# Homo sapiens ZNF513 (Zinc finger protein 513)

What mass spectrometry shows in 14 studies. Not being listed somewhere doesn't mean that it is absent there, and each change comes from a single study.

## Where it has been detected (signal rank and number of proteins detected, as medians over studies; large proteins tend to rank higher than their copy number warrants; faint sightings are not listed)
Merkel cell carcinoma xenograft tumor (Homo sapiens with Mus musculus)  #4300 of 11000 (1 study)
2-cell embryo  #4100 of 6100 (1 study)

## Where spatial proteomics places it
nucleus  NCI-H1568 cells, NCI-H2009 cells

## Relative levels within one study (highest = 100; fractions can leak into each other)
HCC1599 cells 100, SUM185PE cells 90, MDA-MB-468 cells 83, MDA-MB-453 cells 82, down to HCC2157 cells 30
A3 cells 100, COG-LL-402h cells 66, COG-LL-355h cells 64, Kasumi-9 cells 63, down to CCRF-HSB-2 cells 20

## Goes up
human HT-1080 fibrosarcoma cells; elesclomol with CuCl2 vs vehicle (DMSO): 1.4-fold (n=3)
human Ff-I01 iPSCs differentiated into hepatocyte-like cells in 2D culture; day 11 of differentiation vs day 0 iPSCs: 2-fold (n=3)
early-stage non-small cell lung cancer tumours; large cell neuroendocrine carcinoma vs adenocarcinoma: 1.6-fold (n=10)
human PC3 cells; compound T (48 h) vs DMSO: 1.8-fold (n=3)

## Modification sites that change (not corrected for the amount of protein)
S253 phosphorylation (Q8N8E2): human SW-480 colorectal adenocarcinoma cells; LB-100 (4 µM, 12 h) vs untreated: quantified only in untreated (n=4)
S518 phosphorylation (Q8N8E2): human ML-1 cells; 10% serum (10 min) vs untreated: 36-fold lower (n=4)
S540 phosphorylation (Q8N8E2): human PANC-1 pancreatic carcinoma cells; vvDD-IL2 vaccinia virus infection vs mock: 1.7-fold lower (n=4)
S541 phosphorylation (Q8N8E2): human pluripotent stem cells differentiating into cerebral organoids; 4 days vs 0 min of differentiation: 1.5-fold higher (n=4)
S96 and/or S99 phosphorylation (Q8N8E2): human OVCAR5 ovarian cancer cells; cisplatin for 24 h vs untreated, V5 control cells: 2.5-fold higher (n=4)